Mitochondrial ribosomal protein S11 (mRpS11), Drosophila melanogaster

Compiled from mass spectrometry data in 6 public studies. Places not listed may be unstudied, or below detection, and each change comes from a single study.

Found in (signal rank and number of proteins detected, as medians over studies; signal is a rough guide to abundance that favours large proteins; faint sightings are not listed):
* flight muscle	#1000 of 2200 (1 study)
* testis	#2800 of 5700 (1 study)
* prepupa	#3200 of 6900 (1 study)
* larva	#2900 of 5100 (2 studies)

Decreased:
* indirect flight muscles of adult Drosophila melanogaster | salm knockdown vs wild type | 2.5× (n=2)

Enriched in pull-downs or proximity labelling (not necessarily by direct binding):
* oligo-dT polyA+ RNA pull-downs from Drosophila S2 cells | formaldehyde crosslinked vs non-crosslinked | 5.4× (n=3)

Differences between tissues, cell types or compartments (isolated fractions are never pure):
* Drosophila melanogaster | jump muscle vs flight muscle | 4.3× lower (n=2)